A0A024QYR3 (Transmembrane 9 superfamily member), Homo sapiens

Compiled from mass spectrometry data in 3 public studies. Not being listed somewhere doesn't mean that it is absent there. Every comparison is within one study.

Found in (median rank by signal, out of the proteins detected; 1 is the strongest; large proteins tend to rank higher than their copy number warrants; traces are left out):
  craniopharyngioma: no. 680 of 5300 (1 study)
  T2 cells: no. 2700 of 4700 (1 study)

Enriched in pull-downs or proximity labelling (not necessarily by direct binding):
  streptavidin pull-downs of cell-surface proximity-labelled human MEL562 melanoma cells | TLR7 probe vs IgG control | 6.9x (n=3)